== Cricetulus griseus Mesd – LRP chaperone MESD ==

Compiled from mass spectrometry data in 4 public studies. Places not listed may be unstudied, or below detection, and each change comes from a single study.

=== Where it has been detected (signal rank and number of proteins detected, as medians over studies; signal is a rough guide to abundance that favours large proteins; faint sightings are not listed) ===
CHO-K1 cells | rank 770 of 3700 (4 studies, 230 to 960)
CHO-K1GS cells | rank 1000 of 4700 (1 study)

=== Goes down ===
stationary phase (168 h) vs exponential growth phase (96 h) [non-antibody-producing CHO-K1GS cells grown in shake-flask culture]: 1.7-fold (n=4)